**Spectrin alpha, non-erythrocytic 1 (SPTAN1), Oryctolagus cuniculus**

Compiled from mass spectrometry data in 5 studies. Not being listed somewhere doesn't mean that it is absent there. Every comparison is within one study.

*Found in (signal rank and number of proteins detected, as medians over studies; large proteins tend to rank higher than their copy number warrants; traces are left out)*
- heart left ventricle; no. 6 of 4300 (1 study)
- liver; no. 99 of 800 (2 studies, 97 to 100)
- liver (Oryctolagus cuniculus with Rabbit haemorrhagic disease virus); no. 780 of 1200 (1 study)

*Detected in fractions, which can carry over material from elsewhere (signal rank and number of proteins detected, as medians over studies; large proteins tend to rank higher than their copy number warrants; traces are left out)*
- brain, extracellular vesicles; no. 1 of 1600 (1 study)